**Proteins co-purifying with HA-tagged CCDC127 from human HEK293 Flp-In T-REx FAM136A-knockout cells on glucose**

CCDC127 is a small coiled-coil protein of the mitochondrial outer membrane with a conserved pair of cysteines. The cysteines face the intermembrane space, where the MIA40 (CHCHD4) disulfide relay oxidises cysteine-containing proteins. HA-tagged CCDC127 was expressed in HEK293 Flp-In T-REx cells lacking the intermembrane-space protein FAM136A and grown on glucose. Its binding partners were captured under native conditions with anti-HA beads and compared with the same pull-down from mock cells that carry no tagged bait.

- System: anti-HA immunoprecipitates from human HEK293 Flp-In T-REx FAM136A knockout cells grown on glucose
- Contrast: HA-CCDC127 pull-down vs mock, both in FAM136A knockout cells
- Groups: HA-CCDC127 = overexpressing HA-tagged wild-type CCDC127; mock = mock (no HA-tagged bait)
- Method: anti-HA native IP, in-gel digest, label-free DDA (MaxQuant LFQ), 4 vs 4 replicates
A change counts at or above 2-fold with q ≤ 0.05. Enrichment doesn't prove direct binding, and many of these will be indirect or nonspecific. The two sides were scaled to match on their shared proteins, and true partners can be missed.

Of 632 proteins tested, 170 were enriched.

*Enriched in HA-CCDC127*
La-related protein 1 (LARP1): 150×, 4/4 agree; Coiled-coil domain-containing protein 127 (CCDC127): 36×, 4/4 agree; Alpha-actinin-4 (ACTN4): 34×, 4/4 agree; Apoptosis-inducing factor 1, mitochondrial (AIFM1): 12×, 4/4 agree; Leucine-rich PPR motif-containing protein, mitochondrial (LRPPRC): 8×, 4/4 agree; General transcription factor II-I (GTF2I): 5.3×, 4/4 agree; Heterogeneous nuclear ribonucleoprotein U-like protein 2 (HNRNPUL2): 5×, 4/4 agree; Sideroflexin-1 (SFXN1): 4.9×, 4/4 agree; Nuclear pore complex protein Nup155 (NUP155): 3.9×, 4/4 agree; RNA cytosine C(5)-methyltransferase NSUN2 (NSUN2): 3.9×, 4/4 agree; SUMO-activating enzyme subunit 1 (SAE1): 3.6×, 4/4 agree; Farnesyl pyrophosphate synthase (FDPS): 3.5×, 4/4 agree; ATPase family AAA domain-containing protein 3A (ATAD3A): 3.4×, 4/4 agree; Isoleucine--tRNA ligase, cytoplasmic (IARS1): 3.3×, 4/4 agree; Trifunctional enzyme subunit beta, mitochondrial (HADHB): 3.2×, 4/4 agree; Emerin (EMD): 3.2×, 4/4 agree; Phosphoribosylformylglycinamidine synthase (PFAS): 3×, 4/4 agree; T-complex protein 1 subunit epsilon (CCT5): 3×, 4/4 agree; Adenylosuccinate lyase (ADSL): 3×, 4/4 agree; Pyruvate dehydrogenase E1 component subunit beta, mitochondrial (PDHB): 3×, 4/4 agree; Cytochrome b-c1 complex subunit 1, mitochondrial (UQCRC1): 2.8×, 4/4 agree.
GMP synthase [glutamine-hydrolyzing] (GMPS): 2.8×, 4/4 agree; Eukaryotic translation initiation factor 2 subunit 2 (EIF2S2): 2.7×, 4/4 agree; Delta-1-pyrroline-5-carboxylate synthase (ALDH18A1): 2.7×, 4/4 agree; Trifunctional purine biosynthetic protein adenosine-3 (GART): 2.6×, 4/4 agree; Leucine--tRNA ligase, cytoplasmic (LARS1): 2.6×, 4/4 agree; DNA replication licensing factor MCM4 (MCM4): 2.6×, 4/4 agree; Pyruvate dehydrogenase E1 component subunit alpha, somatic form, mitochondrial (PDHA1): 2.6×, 4/4 agree; Succinate--CoA ligase [ADP-forming] subunit beta, mitochondrial (SUCLA2): 2.6×, 4/4 agree; Probable ATP-dependent RNA helicase DDX6 (DDX6): 2.6×, 4/4 agree; Bleomycin hydrolase (BLMH): 2.5×, 4/4 agree; WD repeat-containing protein 18 (WDR18): 2.5×, 4/4 agree; X-ray repair cross-complementing protein 5 (XRCC5): 2.4×, 4/4 agree; Very-long-chain (3R)-3-hydroxyacyl-CoA dehydratase 3 (HACD3): 2.4×, 4/4 agree; ATP-dependent 6-phosphofructokinase, platelet type (PFKP): 2.4×, 4/4 agree; Mitochondrial-processing peptidase subunit beta (PMPCB): 2.4×, 4/4 agree; T-complex protein 1 subunit eta (CCT7): 2.4×, 4/4 agree; Nicotinamide phosphoribosyltransferase (NAMPT): 2.4×, 4/4 agree; T-complex protein 1 subunit zeta (CCT6A): 2.3×, 4/4 agree; Poly(rC)-binding protein 2 (PCBP2): 2.3×, 4/4 agree; Glutathione S-transferase omega-1 (GSTO1): 2.3×, 4/4 agree; 3-ketoacyl-CoA thiolase, mitochondrial (ACAA2): 2.3×, 4/4 agree.
Asparagine--tRNA ligase, cytoplasmic (NARS1): 2.3×, 4/4 agree; NADH dehydrogenase [ubiquinone] 1 alpha subcomplex subunit 13 (NDUFA13): 2.3×, 4/4 agree; DNA replication licensing factor MCM7 (MCM7): 2.3×, 4/4 agree; Sarcoplasmic/endoplasmic reticulum calcium ATPase 2 (ATP2A2): 2.3×, 4/4 agree; Serine hydroxymethyltransferase, mitochondrial (SHMT2): 2.3×, 4/4 agree; ATP-citrate synthase (ACLY): 2.3×, 4/4 agree; Solute carrier family 25 member 3 (SLC25A3): 2.2×, 4/4 agree; Dihydrolipoyl dehydrogenase, mitochondrial (DLD): 2.2×, 4/4 agree; Arginine--tRNA ligase, cytoplasmic (RARS1): 2.2×, 4/4 agree; DNA replication licensing factor MCM6 (MCM6): 2.2×, 4/4 agree; Spectrin alpha chain, non-erythrocytic 1 (SPTAN1): 2.2×, 4/4 agree; 26S proteasome non-ATPase regulatory subunit 2 (PSMD2): 2.2×, 4/4 agree; Adenylosuccinate synthetase isozyme 2 (ADSS2): 2.2×, 4/4 agree; 26S proteasome regulatory subunit 6B (PSMC4): 2.2×, 4/4 agree; Elongation factor 1-beta (EEF1B2): 2.2×, 4/4 agree; T-complex protein 1 subunit alpha (TCP1): 2.1×, 4/4 agree; 60 kDa heat shock protein, mitochondrial (HSPD1): 2.1×, 4/4 agree; Proliferating cell nuclear antigen (PCNA): 2.1×, 4/4 agree; ATP synthase F(0) complex subunit g, mitochondrial (ATP5MG): 2.1×, 4/4 agree; 26S proteasome regulatory subunit 4 (PSMC1): 2.1×, 4/4 agree; Double-stranded RNA-specific adenosine deaminase (ADAR): 2.1×, 4/4 agree.
Valine--tRNA ligase (VARS1): 2.1×, 4/4 agree; T-complex protein 1 subunit theta (CCT8): 2.1×, 4/4 agree; RuvB-like 2 (RUVBL2): 2.1×, 4/4 agree; Succinyl-CoA:3-ketoacid coenzyme A transferase 1, mitochondrial (OXCT1): 2.1×, 4/4 agree; Very-long-chain enoyl-CoA reductase (TECR): 2.1×, 4/4 agree; ATP-binding cassette sub-family F member 2 (ABCF2): 2×, 4/4 agree; Asparagine synthetase [glutamine-hydrolyzing] (ASNS): 2×, 4/4 agree; Exportin-2 (CSE1L): 2×, 4/4 agree; Tubulin beta-4B chain (TUBB4B): 2×, 4/4 agree; Proliferation-associated protein 2G4 (PA2G4): 2×, 4/4 agree.

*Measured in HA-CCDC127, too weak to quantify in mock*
Leucine-rich repeat-containing protein 40 (LRRC40): 4/4 replicates; MICOS complex subunit MIC19 (CHCHD3): 4/4 replicates; DNA-dependent protein kinase catalytic subunit (PRKDC): 4/4 replicates; Dihydropyrimidinase-related protein 5 (DPYSL5): 4/4 replicates; Rab3 GTPase-activating protein non-catalytic subunit (RAB3GAP2): 4/4 replicates; ATP-dependent 6-phosphofructokinase, muscle type (PFKM): 4/4 replicates; Large ribosomal subunit protein uL15 (RPL27A): 4/4 replicates; Large ribosomal subunit protein eL43 (RPL37A): 4/4 replicates; Histone H3.2 (H3C15/H3-4/H3-3A/…): 4/4 replicates.
Mitochondrial intermembrane space import and assembly protein 40 (CHCHD4): 4/4 replicates; Four and a half LIM domains protein 1 (FHL1): 4/4 replicates; Protein SSXT (SS18): 4/4 replicates; Protein MIS12 homolog (MIS12): 4/4 replicates; Guanine nucleotide-binding protein G(i) subunit alpha-2 (GNAI2/GNAT1/GNAI1/…): 4/4 replicates; Ribonuclease inhibitor (RNH1): 4/4 replicates; ATPase family AAA domain-containing protein 3B (ATAD3B): 4/4 replicates; Acetyl-CoA acetyltransferase, mitochondrial (ACAT1): 4/4 replicates; Acetyl-CoA acetyltransferase, cytosolic (ACAT2): 4/4 replicates.
Cell division cycle 5-like protein (CDC5L): 4/4 replicates; Ribosome maturation protein SBDS (SBDS): 4/4 replicates; Transforming protein RhoA (RHOA): 4/4 replicates; Enoyl-CoA hydratase, mitochondrial (ECHS1): 4/4 replicates; Erlin-2 (ERLIN2): 4/4 replicates; Translocation protein SEC63 homolog (SEC63): 4/4 replicates; Succinate--CoA ligase [ADP/GDP-forming] subunit alpha, mitochondrial (SUCLG1): 4/4 replicates; Guanine nucleotide-binding protein G(I)/G(S)/G(T) subunit beta-1 (GNB1): 4/4 replicates; Mitochondrial import inner membrane translocase subunit TIM44 (TIMM44): 4/4 replicates.
Non-selective voltage-gated ion channel VDAC2 (VDAC2): 4/4 replicates; Electron transfer flavoprotein subunit alpha, mitochondrial (ETFA): 4/4 replicates; Aldo-keto reductase family 1 member B1 (AKR1B1): 4/4 replicates; Delta(14)-sterol reductase LBR (LBR): 4/4 replicates; Sodium/potassium-transporting ATPase subunit alpha-1 (ATP1A1): 4/4 replicates; Hsp90 co-chaperone Cdc37 (CDC37): 4/4 replicates; Importin subunit alpha-4 (KPNA3): 4/4 replicates; Cullin-1 (CUL1): 4/4 replicates; Acylglycerol kinase, mitochondrial (AGK): 4/4 replicates.
Insulin receptor substrate 4 (IRS4): 4/4 replicates; Glutathione S-transferase Mu 3 (GSTM3): 4/4 replicates; Neutral amino acid transporter B(0) (SLC1A5): 4/4 replicates; Electrogenic aspartate/glutamate antiporter SLC25A13, mitochondrial (SLC25A13): 4/4 replicates; Protein diaphanous homolog 2 (DIAPH2): 4/4 replicates; Thioredoxin domain-containing protein 17 (TXNDC17): 4/4 replicates; Growth hormone-inducible transmembrane protein (GHITM): 4/4 replicates; COP9 signalosome complex subunit 2 (COPS2): 4/4 replicates; MICOS complex subunit MIC60 (IMMT): 4/4 replicates.
Glutamate dehydrogenase 1, mitochondrial (GLUD1/GLUD2): 4/4 replicates; Isocitrate dehydrogenase [NAD] subunit beta, mitochondrial (IDH3B): 4/4 replicates; Spectrin beta chain, non-erythrocytic 1 (SPTBN1): 4/4 replicates; Signal recognition particle subunit SRP72 (SRP72): 4/4 replicates; Aspartate--tRNA ligase, mitochondrial (DARS2): 4/4 replicates; Bifunctional glutamate/proline--tRNA ligase (EPRS1): 4/4 replicates; Mitochondrial dicarboxylate carrier (SLC25A10): 4/4 replicates; Isoleucine--tRNA ligase, mitochondrial (IARS2): 4/4 replicates; Calumenin (CALU): 4/4 replicates.
Alpha-centractin (ACTR1A): 4/4 replicates; DNA mismatch repair protein Msh6 (MSH6): 4/4 replicates; Coatomer subunit gamma-2 (COPG2): 4/4 replicates; Serine/threonine-protein phosphatase PGAM5, mitochondrial (PGAM5): 4/4 replicates; Phenylalanine--tRNA ligase alpha subunit (FARSA): 4/4 replicates; Protein transport protein Sec31A (SEC31A): 4/4 replicates; Exosome RNA helicase MTR4 (MTREX): 4/4 replicates; Ran-specific GTPase-activating protein (RANBP1): 4/4 replicates; Nuclear pore complex protein Nup93 (NUP93): 4/4 replicates.
Deoxynucleoside triphosphate triphosphohydrolase SAMHD1 (SAMHD1): 4/4 replicates; 26S proteasome regulatory subunit 10B (PSMC6): 4/4 replicates; Testin (TES): 4/4 replicates; NADH-cytochrome b5 reductase 3 (CYB5R3): 4/4 replicates; Aldehyde dehydrogenase X, mitochondrial (ALDH1B1): 4/4 replicates; Nucleoside diphosphate kinase A (NME1): 4/4 replicates; Superkiller complex protein 2 (SKIC2): 4/4 replicates; SUMO-activating enzyme subunit 2 (UBA2): 4/4 replicates; Medium-chain specific acyl-CoA dehydrogenase, mitochondrial (ACADM): 4/4 replicates.
Exosome complex exonuclease RRP44 (DIS3): 4/4 replicates; Protein SEC13 homolog (SEC13): 4/4 replicates; Clathrin light chain A (CLTA): 4/4 replicates; Methionine--tRNA ligase, cytoplasmic (MARS1): 4/4 replicates; Peroxisomal multifunctional enzyme type 2 (HSD17B4): 4/4 replicates; WD40 repeat-containing protein SMU1 (SMU1): 4/4 replicates; DNA mismatch repair protein Msh2 (MSH2): 4/4 replicates; Condensin complex subunit 2 (NCAPH): 4/4 replicates; Annexin A11 (ANXA11): 4/4 replicates.
Calcium-responsive transactivator (SS18L1): 4/4 replicates; YTH domain-containing family protein 2 (YTHDF2): 4/4 replicates; ATP-dependent 6-phosphofructokinase, liver type (PFKL): 4/4 replicates; N-alpha-acetyltransferase 15, NatA auxiliary subunit (NAA15): 4/4 replicates; Pachytene checkpoint protein 2 homolog (TRIP13): 4/4 replicates; Alpha-aminoadipic semialdehyde dehydrogenase (ALDH7A1): 4/4 replicates; Thyroid receptor-interacting protein 6 (TRIP6): 4/4 replicates; Protein NDRG1 (NDRG1): 4/4 replicates; Elongin-B (ELOB): 4/4 replicates.
Cytochrome b-c1 complex subunit Rieske, mitochondrial (UQCRFS1/UQCRFS1P1): 4/4 replicates; S-formylglutathione hydrolase (ESD): 4/4 replicates; KIF-binding protein (KIFBP): 4/4 replicates; Nucleosome assembly protein 1-like 1 (NAP1L1): 4/4 replicates; Centrin-3 (CETN3): 4/4 replicates; Histone H2B type 1-L (H2BC13/H2BC14/H2BC15/…): 4/4 replicates; Phosphoacetylglucosamine mutase (PGM3): 4/4 replicates.

The MICOS subunit MIC19 (CHCHD3) and the import oxidoreductase MIA40 (CHCHD4) were detected only in bait pull-downs, along with enriched mitochondrial proteins such as AIFM1, LRPPRC, SFXN1, ATAD3A and respiratory chain and pyruvate dehydrogenase subunits. Many abundant cytosolic and nuclear proteins are also enriched, including LARP1 (the largest fold), ACTN4, tRNA synthetases, chaperonin subunits and MCM helicases, and these may partly be nonspecific binders to an overexpressed bait in a single-step pull-down.